Mex3d Mex-3 RNA binding family member D, Rattus norvegicus

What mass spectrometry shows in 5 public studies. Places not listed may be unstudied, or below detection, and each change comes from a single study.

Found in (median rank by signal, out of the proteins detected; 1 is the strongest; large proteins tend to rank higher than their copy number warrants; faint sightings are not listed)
• spermatids; no. 1300 of 4200 (1 study)
• testis; no. 1400 of 4400 (2 studies, 910 to 1900)
• spermatocytes; no. 1600 of 4300 (1 study)
• lung; no. 3200 of 5100 (1 study)
• heart primordium; no. 4200 of 7200 (1 study)
• INS-1E cells; no. 5700 of 10000 (1 study)

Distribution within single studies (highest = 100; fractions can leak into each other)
• testis 100, lung 16

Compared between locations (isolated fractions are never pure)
• Rattus norvegicus; testis vs kidney: quantified only in testis (n=4)